Title: Mycobacterium tuberculosis Immunogenic protein MPT70 (mpt70)

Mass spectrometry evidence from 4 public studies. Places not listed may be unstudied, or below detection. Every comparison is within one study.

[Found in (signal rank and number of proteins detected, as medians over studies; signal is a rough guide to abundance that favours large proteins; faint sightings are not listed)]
  cultured cells: no. 860 of 2000 (3 studies, 490 to 1400)

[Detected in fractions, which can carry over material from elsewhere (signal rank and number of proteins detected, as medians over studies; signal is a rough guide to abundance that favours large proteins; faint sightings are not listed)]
  cultured cells, culture medium: no. 63 of 730 (1 study)

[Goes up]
  acid stress pH 4.5 vs pH 6.5, in culture filtrate of Mycobacterium tuberculosis clinical isolate S169 cultures: 1.6x (n=3)

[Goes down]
  acid stress pH 4.5 vs pH 6.5, in cell lysate of Mycobacterium tuberculosis clinical isolate S169 cultures: 1.5x (n=3)